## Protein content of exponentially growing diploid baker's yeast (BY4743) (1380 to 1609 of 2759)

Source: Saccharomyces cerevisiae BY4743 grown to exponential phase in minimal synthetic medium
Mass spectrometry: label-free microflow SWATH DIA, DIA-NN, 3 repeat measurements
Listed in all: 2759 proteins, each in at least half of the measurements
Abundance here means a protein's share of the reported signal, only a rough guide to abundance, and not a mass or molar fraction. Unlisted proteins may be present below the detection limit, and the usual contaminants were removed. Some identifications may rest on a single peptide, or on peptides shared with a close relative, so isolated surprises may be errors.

1380. DPH1 – 2-(3-amino-3-carboxypropyl)histidine synthase subunit 1	99 ppm
1381. OST2 – Dolichyl-diphosphooligosaccharide--protein glycosyltransferase subunit OST2	99 ppm
1382. NPR1 – Nitrogen permease reactivator protein	99 ppm
1383. YLR126C – Putative glutamine amidotransferase YLR126C	99 ppm
1384. SRP101 – Signal recognition particle receptor subunit alpha homolog	99 ppm
1385. TY1B-DR5/TY1B-DR6/TY1B-H/… – Transposon Ty1-DR5 Gag-Pol polyprotein	99 ppm
1386. TSA2 – Peroxiredoxin TSA2	99 ppm
1387. SDO1 – Ribosome maturation protein SDO1	99 ppm
1388. ARF2 – ADP-ribosylation factor 2	98 ppm
1389. COX5B – Cytochrome c oxidase subunit 5B, mitochondrial	98 ppm
1390. MDG1 – Signal transduction protein MDG1	98 ppm
1391. VTC1 – Vacuolar transporter chaperone complex subunit 1	98 ppm
1392. DBP10 – ATP-dependent RNA helicase DBP10	98 ppm
1393. PRS4 – Ribose-phosphate pyrophosphokinase 4	98 ppm
1394. NNR1 – NAD(P)H-hydrate epimerase	98 ppm
1395. UTP9 – U3 small nucleolar RNA-associated protein 9	97 ppm
1396. CAB2 – Phosphopantothenate--cysteine ligase CAB2	97 ppm
1397. CGI121 – EKC/KEOPS complex subunit CGI121	97 ppm
1398. RIO2 – Serine/threonine-protein kinase RIO2	96 ppm
1399. HAT2 – Histone acetyltransferase type B subunit 2	96 ppm
1400. NCR1 – NPC intracellular sterol transporter 1-related protein 1	96 ppm
1401. SFH5 – Phosphatidylinositol transfer protein SFH5	96 ppm
1402. ROT2 – Glucosidase 2 subunit alpha	96 ppm
1403. ASF1 – Histone chaperone ASF1	96 ppm
1404. HOC1 – Putative glycosyltransferase HOC1	96 ppm
1405. ESC1 – Silent chromatin protein ESC1	96 ppm
1406. FET3 – Iron transport multicopper oxidase FET3	96 ppm
1407. MXR2 – Peptide methionine sulfoxide reductase 2	95 ppm
1408. VPS13 – Intermembrane lipid transfer protein VPS13	95 ppm
1409. PIC2 – Mitochondrial phosphate carrier protein 2	95 ppm
1410. YJL133C-A – Uncharacterized protein YJL133C-A	95 ppm
1411. EMP70 – Transmembrane 9 superfamily member 1	95 ppm
1412. CRG1 – Probable S-adenosylmethionine-dependent methyltransferase CRG1	95 ppm
1413. PDR12 – ATP-dependent permease PDR12	94 ppm
1414. HPA3 – D-amino-acid N-acetyltransferase HPA3	94 ppm
1415. CAF16 – CCR4-associated factor 16	94 ppm
1416. MTR4 – ATP-dependent RNA helicase DOB1	94 ppm
1417. HRB1 – Serine/arginine (SR)-type shuttling mRNA binding protein HRB1	94 ppm
1418. UBP2 – Ubiquitin carboxyl-terminal hydrolase 2	94 ppm
1419. PBP4 – Protein PBP4	94 ppm
1420. RPB11 – DNA-directed RNA polymerase II subunit RPB11	93 ppm
1421. PTM1 – Membrane protein PTM1	93 ppm
1422. GON7 – EKC/KEOPS complex subunit GON7	93 ppm
1423. USO1 – Intracellular protein transport protein USO1	93 ppm
1424. VTC3 – Vacuolar transporter chaperone 3 complex subunit 3	93 ppm
1425. CAR1 – Arginase	93 ppm
1426. NUC1 – Mitochondrial nuclease	93 ppm
1427. MCM4 – DNA replication licensing factor MCM4	93 ppm
1428. JSN1 – Protein JSN1	93 ppm
1429. TRM82 – tRNA (guanine-N(7)-)-methyltransferase non-catalytic subunit TRM82	93 ppm
1430. TAF5 – SAGA complex/transcription factor TFIID complex subunit TAF5	93 ppm
1431. DIS3 – Exosome complex exonuclease DIS3	92 ppm
1432. INP53 – Polyphosphatidylinositol phosphatase INP53	92 ppm
1433. SPA2 – Protein SPA2	91 ppm
1434. VAN1 – Mannan polymerase I complex VAN1 subunit	91 ppm
1435. AGC1 – Mitochondrial aspartate-glutamate transporter AGC1	91 ppm
1436. RSM18 – Small ribosomal subunit protein bS18m	91 ppm
1437. EMG1 – Ribosomal RNA small subunit methyltransferase NEP1	91 ppm
1438. TIM23 – Mitochondrial import inner membrane translocase subunit TIM23	91 ppm
1439. YAH1 – Adrenodoxin homolog, mitochondrial	91 ppm
1440. BRE5 – UBP3-associated protein BRE5	91 ppm
1441. GIM4 – Prefoldin subunit 2	90 ppm
1442. LTP1 – Low molecular weight phosphotyrosine protein phosphatase	90 ppm
1443. PHO86 – Inorganic phosphate transporter PHO86	90 ppm
1444. YFR016C – Uncharacterized protein YFR016C	90 ppm
1445. NOT3 – General negative regulator of transcription subunit 3	90 ppm
1446. YKR070W – Mitochondrial hydrolase YKR070W	90 ppm
1447. MSP1 – Outer mitochondrial transmembrane helix translocase	90 ppm
1448. EMC1 – ER membrane protein complex subunit 1	90 ppm
1449. GRX4/GRX3 – Monothiol glutaredoxin-4	90 ppm
1450. NBP35 – Cytosolic Fe-S cluster assembly factor NBP35	90 ppm
1451. PAN6 – Pantoate--beta-alanine ligase	90 ppm
1452. CDC11 – Cell division control protein 11	90 ppm
1453. ERG8 – Phosphomevalonate kinase	90 ppm
1454. SMI1 – Cell wall assembly regulator SMI1	90 ppm
1455. AIM24 – Altered inheritance of mitochondria protein 24, mitochondrial	90 ppm
1456. SYH1 – SMY2 homolog 2	90 ppm
1457. MAK11 – Protein MAK11	90 ppm
1458. HBS1 – Elongation factor 1 alpha-like protein	89 ppm
1459. REG1 – Resistance to glucose repression protein 1	89 ppm
1460. FLC2 – Flavin carrier protein 2	89 ppm
1461. EDC3 – Enhancer of mRNA-decapping protein 3	89 ppm
1462. AIM41 – Altered inheritance of mitochondria protein 41, mitochondrial	89 ppm
1463. SRP40 – Suppressor protein SRP40	89 ppm
1464. MDM20 – N-terminal acetyltransferase B complex subunit MDM20	89 ppm
1465. CCR4 – CCR4-Not complex 3'-5'-exoribonuclease subunit Ccr4	89 ppm
1466. VPS5 – Vacuolar protein sorting-associated protein 5	89 ppm
1467. NUP49 – Nucleoporin NUP49/NSP49	88 ppm
1468. YME2 – Mitochondrial escape protein 2	88 ppm
1469. LSO2 – Protein LSO2	88 ppm
1470. NCB2 – Negative cofactor 2 complex subunit beta	88 ppm
1471. MIX17 – Mitochondrial intermembrane space cysteine motif-containing protein MIX17	88 ppm
1472. AIM21 – Altered inheritance of mitochondria protein 21	88 ppm
1473. TIM10 – Mitochondrial import inner membrane translocase subunit TIM10	88 ppm
1474. NOT5 – General negative regulator of transcription subunit 5	88 ppm
1475. LSB5 – LAS seventeen-binding protein 5	88 ppm
1476. BDF1 – Bromodomain-containing factor 1	88 ppm
1477. CNS1 – Hsp70/Hsp90 co-chaperone CNS1	87 ppm
1478. CKS1 – Cyclin-dependent kinases regulatory subunit	87 ppm
1479. VPS75 – Vacuolar protein sorting-associated protein 75	87 ppm
1480. RRP4 – Exosome complex component RRP4	86 ppm
1481. OM14 – Mitochondrial outer membrane protein OM14	86 ppm
1482. WHI2 – Growth regulation protein	86 ppm
1483. MSS51 – Protein MSS51, mitochondrial	86 ppm
1484. YRB2 – Ran-specific GTPase-activating protein 2	86 ppm
1485. YLR225C – Uncharacterized SVF1-like protein YLR225C	86 ppm
1486. PIS1 – CDP-diacylglycerol--inositol 3-phosphatidyltransferase	86 ppm
1487. MPP10 – U3 small nucleolar RNA-associated protein MPP10	86 ppm
1488. LSM12 – Protein LSM12	85 ppm
1489. GRH1 – GRASP65 homolog protein 1	85 ppm
1490. ERV46 – ER-derived vesicles protein ERV46	85 ppm
1491. PET123 – Small ribosomal subunit protein mS26	85 ppm
1492. GGA1 – ADP-ribosylation factor-binding protein GGA1	85 ppm
1493. RTF1 – RNA polymerase-associated protein RTF1	85 ppm
1494. ARE2 – Sterol O-acyltransferase 2	84 ppm
1495. INM1 – Inositol monophosphatase 1	84 ppm
1496. YRA2 – RNA annealing protein YRA2	84 ppm
1497. ENP1 – Essential nuclear protein 1	84 ppm
1498. YCK1 – Casein kinase I homolog 1	84 ppm
1499. YMR074C – Uncharacterized protein YMR074C	84 ppm
1500. YDR248C – Probable gluconokinase	84 ppm
1501. YGL039W – Putative uncharacterized oxidoreductase YGL039W	84 ppm
1502. HXT6/HXT7 – High-affinity hexose transporter HXT6	83 ppm
1503. ATP11 – Protein ATP11, mitochondrial	83 ppm
1504. CTF4 – DNA polymerase alpha-binding protein	83 ppm
1505. YCR016W – Uncharacterized protein YCR016W	83 ppm
1506. GPI17 – GPI transamidase component GPI17	83 ppm
1507. GAS3 – Probable 1,3-beta-glucanosyltransferase GAS3	83 ppm
1508. UTR2 – Congo red hypersensitive protein 2	83 ppm
1509. FDC1 – Ferulic acid decarboxylase 1	83 ppm
1510. ERG4 – Delta(24(24(1)))-sterol reductase ERG4	83 ppm
1511. MPM1 – Mitochondrial peculiar membrane protein 1	83 ppm
1512. CTP1 – Tricarboxylate transport protein	83 ppm
1513. YGR266W – Uncharacterized protein YGR266W	83 ppm
1514. SLT2 – Mitogen-activated protein kinase SLT2/MPK1	82 ppm
1515. SFT2 – Protein transport protein SFT2	82 ppm
1516. MXR1 – Peptide methionine sulfoxide reductase	82 ppm
1517. SGN1 – RNA-binding protein SGN1	82 ppm
1518. YJR154W – Uncharacterized protein YJR154W	82 ppm
1519. TOR2 – Serine/threonine-protein kinase TOR2	82 ppm, detected in 2 of 3
1520. UFD2 – E4 ubiquitin-protein ligase UFD2	82 ppm
1521. EGO2 – Protein EGO2	82 ppm
1522. SAM4 – Homocysteine S-methyltransferase 2	82 ppm
1523. LAS17 – Proline-rich protein LAS17	81 ppm
1524. SNX3 – Sorting nexin-3	81 ppm
1525. NOP15 – Ribosome biogenesis protein 15	81 ppm
1526. ABD1 – mRNA cap guanine-N(7) methyltransferase	81 ppm
1527. RSM23 – Small ribosomal subunit protein mS29	81 ppm
1528. NAM7 – ATP-dependent helicase NAM7	81 ppm
1529. MSC6 – Meiotic sister-chromatid recombination protein 6, mitochondrial	81 ppm
1530. YLR287C – Uncharacterized protein YLR287C	81 ppm
1531. DIM1 – Dimethyladenosine transferase	81 ppm
1532. UTP10 – U3 small nucleolar RNA-associated protein 10	80 ppm
1533. ANP1 – Mannan polymerase II complex ANP1 subunit	80 ppm
1534. VID27 – Vacuolar import and degradation protein 27	80 ppm
1535. SFH1 – Chromatin structure-remodeling complex subunit SFH1	80 ppm
1536. NUP145 – Nucleoporin NUP145	80 ppm
1537. PUS7 – Multisubstrate pseudouridine synthase 7	80 ppm
1538. TOM71 – Protein TOM71	79 ppm
1539. HEM3 – Porphobilinogen deaminase	79 ppm
1540. MRPL3 – Large ribosomal subunit protein mL44	79 ppm
1541. COX20 – Cytochrome c oxidase assembly protein COX20, mitochondrial	79 ppm
1542. MCY1 – Putative mitochondrial cysteine synthase	78 ppm
1543. VTC5 – Vacuole transporter chaperone complex subunit 5	78 ppm
1544. NUP116 – Nucleoporin NUP116/NSP116	78 ppm
1545. ERV25 – Endoplasmic reticulum vesicle protein 25	78 ppm
1546. TAF6 – SAGA complex/transcription factor TFIID complex subunit TAF6	78 ppm
1547. UTP21 – U3 small nucleolar RNA-associated protein 21	78 ppm
1548. ELO2 – Fatty acid elongase 2	78 ppm
1549. FAP7 – Adenylate kinase isoenzyme 6 homolog FAP7	78 ppm
1550. PMT4 – Dolichyl-phosphate-mannose--protein mannosyltransferase 4	78 ppm
1551. CDC53 – Cell division control protein 53	77 ppm
1552. KEL1 – Kelch repeat-containing protein 1	77 ppm
1553. MRPS35 – Small ribosomal subunit protein mS45	77 ppm
1554. NUP60 – Nucleoporin NUP60	77 ppm
1555. TCB2 – Tricalbin-2	76 ppm
1556. VHT1 – Vitamin H transporter	76 ppm
1557. SSQ1 – Iron-sulfur cluster biogenesis chaperone, mitochondrial	76 ppm
1558. PEX30 – Peroxisomal membrane protein PEX30	76 ppm
1559. LCL2 – Long chronological lifespan protein 2	76 ppm
1560. HMT1 – Protein arginine N-methyltransferase 1	76 ppm
1561. ERV14 – ER-derived vesicles protein ERV14	76 ppm
1562. UTP14 – U3 small nucleolar RNA-associated protein 14	76 ppm
1563. MFT1 – THO complex subunit MFT1	76 ppm
1564. VPS29 – Vacuolar protein sorting-associated protein 29	75 ppm
1565. XKS1 – Xylulose kinase	75 ppm
1566. NUP85 – Nucleoporin NUP85	75 ppm
1567. RIX7 – Ribosome biogenesis ATPase RIX7	75 ppm
1568. YDL085C-A – SERF-like protein YDL085C-A	75 ppm
1569. YTA12 – Mitochondrial inner membrane m-AAA protease component YTA12	75 ppm
1570. MRPL40 – Large ribosomal subunit protein uL24m	75 ppm
1571. RET1 – DNA-directed RNA polymerase III subunit RPC2	75 ppm
1572. PBY1 – Probable tubulin--tyrosine ligase PBY1	74 ppm
1573. RNA15 – mRNA 3'-end-processing protein RNA15	74 ppm
1574. RFC1 – Replication factor C subunit 1	74 ppm
1575. BUD3 – Bud site selection protein 3	74 ppm
1576. COA1 – Cytochrome c oxidase assembly factor 1	74 ppm
1577. TFG2 – Transcription initiation factor IIF subunit beta	74 ppm
1578. FSH3 – Family of serine hydrolases 3	74 ppm
1579. MRD1 – Multiple RNA-binding domain-containing protein 1	74 ppm
1580. YEL073C – Uncharacterized protein YEL073C	73 ppm
1581. HXT1/HXT3 – Low-affinity glucose transporter HXT1	73 ppm
1582. GIR2 – Protein GIR2	73 ppm
1583. DUF1 – DUB-associated factor 1	73 ppm
1584. PWP2 – Periodic tryptophan protein 2	73 ppm
1585. ERV1 – Mitochondrial FAD-linked sulfhydryl oxidase ERV1	73 ppm
1586. CAF20 – Cap-associated protein CAF20	73 ppm
1587. BPL1 – Biotin--protein ligase	73 ppm
1588. QDR2 – Quinidine resistance protein 2	72 ppm
1589. YPQ1 – Vacuolar lysine transporter YPQ1	72 ppm
1590. YPS1 – Aspartic proteinase 3	72 ppm
1591. UTP13 – U3 small nucleolar RNA-associated protein 13	72 ppm
1592. LEO1 – RNA polymerase-associated protein LEO1	72 ppm
1593. MCM2 – DNA replication licensing factor MCM2	72 ppm
1594. LEU9 – 2-isopropylmalate synthase 2, mitochondrial	72 ppm
1595. YAK1 – Dual specificity protein kinase YAK1	72 ppm
1596. UTP8 – U3 small nucleolar RNA-associated protein 8	72 ppm
1597. SPC110 – Spindle pole body component 110	72 ppm
1598. RQC1 – Ribosome quality control complex subunit 1	72 ppm
1599. PEX11 – Peroxisomal membrane protein PMP27	71 ppm
1600. SCH9 – Serine/threonine-protein kinase SCH9	71 ppm
1601. RIA1 – Ribosome assembly protein 1	71 ppm
1602. TDA3 – Putative oxidoreductase TDA3	71 ppm
1603. RUP1 – UBA domain-containing protein RUP1	71 ppm
1604. TY1A-DR6/TY1B-DR6/TY1A-DR4/… – Transposon Ty1-DR6 Gag polyprotein	71 ppm
1605. YOR289W – Uncharacterized protein YOR289W	71 ppm
1606. GLC8 – Protein GLC8	71 ppm
1607. MDJ1 – DnaJ homolog 1, mitochondrial	71 ppm
1608. DTD1 – D-aminoacyl-tRNA deacylase	70 ppm
1609. UTH1 – Probable secreted beta-glucosidase UTH1	70 ppm